GBA1, Lysosomal acid glucosylceramidase in Homo sapiens (entries 1 to 239 of 957)

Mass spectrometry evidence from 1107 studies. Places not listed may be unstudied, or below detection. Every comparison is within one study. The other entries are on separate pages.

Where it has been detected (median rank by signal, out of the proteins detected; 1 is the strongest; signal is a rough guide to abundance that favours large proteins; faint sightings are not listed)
* hepatic stellate cells | rank 210 of 6400 (1 study)
* stratum corneum | rank 160 of 3500 (1 study)
* Tig120 fibroblasts | rank 190 of 3500 (1 study)
* hematopoietic stem cells | rank 230 of 3500 (1 study)
* valve interstitial cells | rank 350 of 7600 (1 study)
* cultured adipocytes | rank 320 of 6000 (1 study)
* LGG275 astrocytoma cells | rank 360 of 5300 (1 study)
* HPAC cells | rank 380 of 6100 (1 study)
* SaOS-2 cells | rank 440 of 7000 (1 study)
* kidney tubular epithelial cells | rank 560 of 9200 (1 study)
* fibroblasts (Homo sapiens with Human betaherpesvirus 5) | rank 530 of 6900 (1 study)
* myospheres | rank 320 of 2500 (1 study)
* internal thoracic artery endothelial cells | rank 350 of 3000 (1 study)
* organotypic epidermis | rank 530 of 6700 (1 study)
* proximal tubular epithelial cells | rank 520 of 6400 (1 study)
* astrocytes (Homo sapiens with Severe acute respiratory syndrome coronavirus 2) | rank 490 of 5600 (1 study)
* pericytes | rank 540 of 6500 (1 study)
* OV231 cells | rank 570 of 7200 (1 study)
* astrocytes (Homo sapiens with Human immunodeficiency virus 1 with Severe acute respiratory syndrome coronavirus 2) | rank 510 of 5600 (1 study)
* bone marrow stromal cells | rank 370 of 2800 (2 studies, 280 to 460)
* OMM2.5 cells | rank 420 of 3400 (1 study)
* 3D bone model | rank 430 of 3300 (1 study)
* HFF-1 cells (Homo sapiens with Human betaherpesvirus 5) | rank 540 of 5100 (1 study)
* pancreatic duct-like organoids | rank 500 of 4200 (1 study)
* skin epidermis | rank 120 of 240 (1 study)
* NCI-H660 cells | rank 760 of 9500 (1 study)
* mammary xenograft tumor (Homo sapiens with Mus musculus) | rank 710 of 8100 (1 study)
* lens capsule | rank 210 of 680 (2 studies, 130 to 290)
* SCaBER cells | rank 600 of 5400 (1 study)
* olfactory neuroepithelial cells | rank 450 of 2900 (1 study)
* blood outgrowth endothelial cells | rank 770 of 8300 (1 study)
* bone marrow mesenchymal stromal cells | rank 590 of 4800 (2 studies, 470 to 710)
* iPSC-derived astrocytes | rank 710 of 6800 (4 studies, 440 to 910)
* bone marrow stromal stem cells | rank 530 of 3700 (1 study)
* iPSC-derived endothelial cells | rank 720 of 6700 (1 study)
* tumor-associated macrophages | rank 610 of 4700 (2 studies, 400 to 820)
* WM239A cells | rank 760 of 7200 (1 study)
* OMM2.3 cells | rank 530 of 3300 (1 study)
* kidney endothelial cells | rank 850 of 8500 (1 study)
* N/TERT-1 keratinocytes | rank 770 of 6900 (1 study)
* testicular peritubular cells | rank 480 of 2600 (2 studies, 290 to 680)
* SK-MEL-28 cells | rank 810 of 7000 (2 studies, 660 to 960)
* HFFF-TERT fibroblasts (Homo sapiens with human cytomegalovirus) | rank 740 of 5800 (1 study)
* epithelium overlying fibroblastic foci | rank 500 of 2500 (1 study)
* dermal fibroblasts | rank 730 of 5300 (10 studies, middle half 470 to 1000)
* TT cells | rank 900 of 8100 (1 study)
* lung endothelial cells | rank 930 of 8500 (1 study)
* endothelial colony forming cells | rank 920 of 8300 (1 study)
* cancer-associated fibroblasts | rank 830 of 6700 (2 studies, 740 to 930)
* EBC-1 cells | rank 860 of 7100 (1 study)
* HFF-1 cells (Homo sapiens with Monkeypox virus) | rank 570 of 3000 (1 study)
* Merkel cell carcinoma xenograft tumor (Homo sapiens with Mus musculus) | rank 1100 of 11000 (1 study)
* cardiac fibroblasts | rank 580 of 3200 (2 studies, 570 to 600)
* circulating osteoprogenitor cells | rank 550 of 2900 (1 study)
* synovial fibroblasts | rank 660 of 4100 (2 studies, 410 to 910)
* DKFZ-BT66 cells | rank 780 of 5700 (1 study)
* cardiac endothelial cells | rank 950 of 8400 (1 study)
* ARPE-19 cells | rank 850 of 6600 (2 studies, 730 to 980)
* NCI-H929 cells | rank 970 of 8500 (1 study)
* HFF-1 cells | rank 730 of 4700 (4 studies, 610 to 1600)
* hepatocyte-like cells | rank 610 of 3300 (1 study)
* astrocytes | rank 680 of 4000 (3 studies, 300 to 1200)
* brown adipocytes | rank 600 of 3100 (1 study)
* melanoma | rank 940 of 7300 (3 studies, 830 to 1600)
* pericytes (Homo sapiens with Human immunodeficiency virus 1 with Severe acute respiratory syndrome coronavirus 2) | rank 890 of 6500 (1 study)
* naive B cells | rank 480 of 1800 (1 study)
* pericytes (Homo sapiens with Severe acute respiratory syndrome coronavirus 2) | rank 900 of 6500 (1 study)
* IMR-32 cells | rank 630 of 3200 (1 study)
* differentiated neurons | rank 640 of 3200 (1 study)
* NB1 cells | rank 1000 of 8300 (2 studies, 630 to 1400)
* aortic endothelial cells | rank 890 of 6100 (2 studies, 840 to 950)
* monocyte-derived macrophages | rank 710 of 3900 (10 studies, middle half 590 to 1200)
* Ewing sarcoma cells | rank 990 of 7300 (1 study)
* liver sinusoidal endothelial cells | rank 960 of 6800 (1 study)
* LX-2 cells | rank 990 of 7300 (2 studies, 440 to 1500)
* SF188 cells | rank 620 of 2800 (1 study)
* differentiated neural progenitor cells | rank 910 of 5900 (1 study)
* brain endothelial cells | rank 1100 of 8500 (1 study)
* iPSC-derived microglia | rank 660 of 3100 (3 studies, 490 to 1000)
* skin fibroblasts | rank 760 of 4100 (9 studies, middle half 470 to 1200)
* OECM-1 cells | rank 980 of 6700 (1 study)
* liver endothelial cells | rank 1100 of 8400 (1 study)
* MNT-1 cells | rank 910 of 5800 (2 studies, 750 to 1100)
* small airway | rank 620 of 2600 (1 study)
* SK-N-SH cells | rank 720 of 3300 (1 study)
* BLM cells | rank 1100 of 7700 (1 study)
* limbal epithelial stem cells | rank 810 of 4100 (1 study)
* SGBS preadipocytes | rank 650 of 2600 (1 study)
* alveoli | rank 480 of 1400 (1 study)
* bile duct | rank 870 of 4600 (1 study)
* AGS cells | rank 920 of 5300 (3 studies, 920 to 940)
* fibroblasts | rank 970 of 5700 (6 studies, 500 to 1800)
* mural thrombus | rank 540 of 1700 (1 study)
* NCI-H2030 cells | rank 970 of 5600 (2 studies, 570 to 1400)
* nasal mucosa | rank 820 of 4000 (1 study)
* iPSC-derived astrocytes (Homo sapiens with JC polyomavirus) | rank 1100 of 7600 (1 study)
* KM12SM cells | rank 1100 of 6700 (1 study)
* HLE-B3 cells | rank 900 of 4600 (1 study)
* SK-MEL-2 cells | rank 1100 of 6600 (1 study)
* foreskin fibroblasts | rank 730 of 3000 (3 studies, 500 to 940)
* BT-549 cells | rank 1000 of 5900 (4 studies, 680 to 1500)
* EA.hy926 cells | rank 1200 of 7900 (2 studies, 960 to 1400)
* HSMM-C3 cells | rank 870 of 4100 (1 study)
* D283 Med cells | rank 1300 of 9600 (1 study)
* medulla-derived Silk-Ovarioids | rank 330 of 580 (1 study)
* cervical squamous cell carcinoma cells | rank 1100 of 6300 (1 study)
* Calu-3 cells | rank 1200 of 7400 (2 studies, 860 to 1500)
* renal proximal tubular epithelial cells (Homo sapiens with BK polyomavirus) | rank 1200 of 7500 (1 study)
* iPSC-derived macrophages | rank 930 of 4500 (4 studies, 660 to 1800)
* head and neck squamous cell carcinoma tumor | rank 1300 of 9200 (1 study)
* cultured cancer cells | rank 1300 of 8300 (1 study)
* LNCaP AI cells | rank 1100 of 6700 (1 study)
* WI-38 cells | rank 700 of 2500 (1 study)
* 1BR3-hTERT cells | rank 1200 of 7400 (1 study)
* prostate cancer organoids | rank 1200 of 7100 (1 study)
* cortical organoids | rank 1000 of 4900 (4 studies, 750 to 1700)
* skeletal muscle myotubes | rank 840 of 3400 (2 studies, 720 to 960)
* RH36 cells | rank 940 of 4300 (1 study)
* HFFF-TERT fibroblasts (Homo sapiens with Human betaherpesvirus 5) | rank 1200 of 7000 (2 studies, 1000 to 1400)
* LNCaP cells | rank 1100 of 6000 (7 studies, 600 to 2300)
* skin tumor | rank 1200 of 6500 (1 study)
* placenta barrier model | rank 1200 of 7000 (1 study)
* glioblastoma cells | rank 900 of 3600 (5 studies, 320 to 1700)
* KGN cells | rank 960 of 4100 (3 studies, 770 to 1600)
* cortex-derived Silk-Ovarioids | rank 360 of 580 (1 study)
* Huh7 cells (Homo sapiens with MERS coronavirus) | rank 1300 of 6900 (1 study)
* pancreatic β-like cell spheroids | rank 750 of 2400 (1 study)
* podocytes | rank 800 of 2700 (2 studies, 600 to 1000)
* iPSC-derived neural cells | rank 1400 of 8300 (1 study)
* bronchoalveolar lavage fluid | rank 670 of 1800 (1 study)
* iPSC-derived cardioids | rank 1100 of 4600 (1 study)
* A549-hACE2 cells | rank 1300 of 6700 (1 study)
* renal proximal tubular epithelial cells | rank 1400 of 7500 (1 study)
* KM12C cells | rank 1300 of 6800 (1 study)
* HUVEC | rank 1200 of 6000 (7 studies, 680 to 2000)
* aqueous humor | rank 620 of 1500 (2 studies, 440 to 800)
* K029A cells | rank 1300 of 6600 (1 study)
* macrophages | rank 970 of 3600 (2 studies, 290 to 1600)
* glioblastoma stem cells | rank 870 of 2900 (2 studies, 570 to 1200)
* nucleus pulposus | rank 460 of 830 (1 study)
* iPSC-derived dopaminergic neurons | rank 1500 of 8800 (1 study)
* low-grade serous ovarian carcinoma cell lines | rank 1200 of 5500 (1 study)
* Huh7 cells (Homo sapiens with SARS coronavirus) | rank 1300 of 6500 (1 study)
* bone marrow mesenchymal progenitor cells | rank 960 of 3500 (1 study)
* CD8+ T cells | rank 740 of 2100 (1 study)
* H4 cells | rank 1200 of 5100 (1 study)
* skin | rank 990 of 3600 (8 studies, middle half 600 to 1500)
* coronary artery endothelial cells | rank 1000 of 3900 (4 studies, 520 to 1400)
* endothelial cells | rank 1100 of 4300 (1 study)
* MCF7 and T47D cells | rank 1400 of 7400 (1 study)
* fibroblasts (Homo sapiens with human cytomegalovirus) | rank 1400 of 6600 (1 study)
* skin organoid epidermis | rank 1400 of 7100 (1 study)
* GAMG cells | rank 1400 of 7000 (2 studies, 780 to 2000)
* brain microvascular endothelial cells | rank 1300 of 5900 (2 studies, 1200 to 1400)
* dental pulp stem cells | rank 1100 of 4400 (1 study)
* pancreatic stellate cells | rank 1100 of 4200 (1 study)
* H441 cells | rank 1500 of 7600 (3 studies, 470 to 1500)
* U-87 MG cells | rank 1200 of 5200 (4 studies, 570 to 1600)
* SH-SY5Y cells | rank 1500 of 7500 (13 studies, middle half 1200 to 2200)
* A549-hACE2 cells (Homo sapiens with Severe acute respiratory syndrome coronavirus 2) | rank 1400 of 6700 (1 study)
* NCH82 cells | rank 880 of 2600 (1 study)
* 22Rv1 cells | rank 1300 of 5600 (6 studies, 720 to 3400)
* inner limiting membrane | rank 450 of 670 (1 study)
* CaOV3 cells | rank 1200 of 5000 (1 study)
* granulosa cells | rank 1100 of 4000 (4 studies, 570 to 1200)
* gastric tumor stroma | rank 690 of 1500 (1 study)
* induced neurons | rank 1400 of 6700 (4 studies, 870 to 3200)
* SK-N-SH cells (Homo sapiens with Japanese encephalitis virus) | rank 990 of 3200 (1 study)
* Calu-3 cells (Homo sapiens with Severe acute respiratory syndrome coronavirus 2) | rank 1500 of 7400 (4 studies, 1200 to 2100)
* pancreatic tumor | rank 1600 of 8200 (2 studies, 1500 to 1800)
* BJ-5ta cells | rank 1400 of 6400 (1 study)
* hTERT RPE-1 cells | rank 1500 of 7100 (3 studies, 760 to 2200)
* myoblasts | rank 1000 of 3400 (1 study)
* SK-N-SH cells (Homo sapiens with West Nile virus) | rank 1000 of 3200 (1 study)
* colon | rank 1200 of 4400 (5 studies, 1100 to 2200)
* KM12L4a cells | rank 1400 of 5600 (1 study)
* UPMM3 cells | rank 1000 of 3200 (1 study)
* UPMM2 cells | rank 990 of 3000 (1 study)
* THP-1 macrophages | rank 1100 of 4000 (10 studies, middle half 920 to 1900)
* menstrual blood-derived mesenchymal stem cells | rank 650 of 1300 (1 study)
* choroid plexus organoids | rank 1500 of 6300 (1 study)
* epidermis | rank 590 of 1000 (3 studies, 110 to 1100)
* SW1463 cells | rank 1700 of 8600 (1 study)
* RMG-1 cells | rank 930 of 2500 (1 study)
* HFFF2 cells | rank 1500 of 6700 (1 study)
* myoblasts (Homo sapiens with Zika virus) | rank 1100 of 3300 (1 study)
* honeycomb cyst airway | rank 1100 of 3500 (1 study)
* OKF6/TERT1 cells | rank 1200 of 4100 (1 study)
* MelJuSo cells | rank 1300 of 5000 (2 studies, 590 to 2000)
* bronchial epithelial cells (Homo sapiens with Severe acute respiratory syndrome-related coronavirus) | rank 1400 of 5400 (1 study)
* liver spheroids | rank 1400 of 5900 (1 study)
* cholangiocytes | rank 1600 of 7500 (1 study)
* endometrial stromal cells | rank 670 of 1300 (1 study)
* HPNE cells | rank 1300 of 4900 (1 study)
* brain organoids (Homo sapiens with Oropouche virus) | rank 1400 of 5200 (1 study)
* A2780 cells | rank 1500 of 6100 (4 studies, 1400 to 2100)
* anterior lens capsule | rank 1400 of 5500 (1 study)
* NUGC-4 cells | rank 920 of 2300 (1 study)
* semen | rank 670 of 1300 (2 studies, 360 to 990)
* urine | rank 880 of 2100 (6 studies, 650 to 1800)
* jejunal enteroids | rank 1600 of 6700 (1 study)
* NCI-H292 cells | rank 860 of 2000 (1 study)
* AsPC-1 cells | rank 1400 of 5300 (2 studies, 1100 to 1700)
* microglia | rank 1700 of 7200 (1 study)
* NCI-H838 cells | rank 1100 of 3100 (1 study)
* NCI-H1975 cells | rank 1500 of 5500 (2 studies, 1300 to 1600)
* MRC-5 cells (Homo sapiens with Simian adenovirus Y25 with Severe acute respiratory syndrome coronavirus 2) | rank 1500 of 5900 (1 study)
* HPAF-II cells | rank 1400 of 4900 (1 study)
* bronchial epithelial cells (Homo sapiens with Severe acute respiratory syndrome coronavirus 2) | rank 1400 of 5400 (1 study)
* gastric cancer cell lines | rank 1700 of 7500 (1 study)
* UPMD2 cells | rank 1100 of 3200 (1 study)
* NP/inner annulus fibrosus | rank 620 of 990 (1 study)
* Hs 578T cells | rank 1500 of 5600 (2 studies, 1200 to 1800)
* MCF10A cells | rank 1500 of 5600 (9 studies, middle half 1400 to 2400)
* iPSC-derived midbrain dopaminergic neurons | rank 1600 of 6800 (2 studies, 1200 to 2100)
* Huh7 cells (Homo sapiens with Severe acute respiratory syndrome coronavirus 2) | rank 1700 of 7600 (1 study)
* lung microvascular endothelial cells | rank 1400 of 4600 (1 study)
* RD cells | rank 1800 of 7700 (2 studies, 1700 to 1900)
* Huh7 cells | rank 1700 of 7200 (11 studies, middle half 1500 to 2000)
* mesenchymal stem cells | rank 1400 of 5100 (4 studies, 360 to 3900)
* gastric tumor tissue | rank 780 of 1500 (1 study)
* temporal artery | rank 1300 of 4200 (1 study)
* PEO1 cells | rank 1600 of 6300 (1 study)
* RPE1 cells | rank 1200 of 3800 (4 studies, 900 to 1600)
* sweat | rank 620 of 920 (2 studies, 600 to 630)
* bone marrow mesenchymal stem cells | rank 1100 of 2900 (2 studies, 970 to 1200)
* HBLAK cells | rank 1000 of 2400 (1 study)
* adipose-derived stem cells | rank 1100 of 3100 (1 study)
* prostate cancer cells | rank 1400 of 4500 (4 studies, 350 to 2100)
* iPSC-derived cardiac cells | rank 1700 of 6800 (1 study)
* THP-1 macrophages (Homo sapiens with Vaccinia virus) | rank 1800 of 7200 (1 study)
* skin-derived mast cells | rank 1300 of 4100 (1 study)
* placenta | rank 940 of 2000 (2 studies, 760 to 1100)
* HFFF2 cells (Homo sapiens with Human betaherpesvirus 5) | rank 1700 of 6800 (1 study)
* hCMEC/D3 cells | rank 1600 of 5500 (2 studies, 1200 to 1900)
* inner annulus fibrosus | rank 650 of 970 (1 study)
* Huh-7 Lunet cells | rank 1100 of 2700 (1 study)
* AML cells | rank 1600 of 6000 (3 studies, 1500 to 3300)
* patient-derived glioblastoma cells | rank 1300 of 4100 (1 study)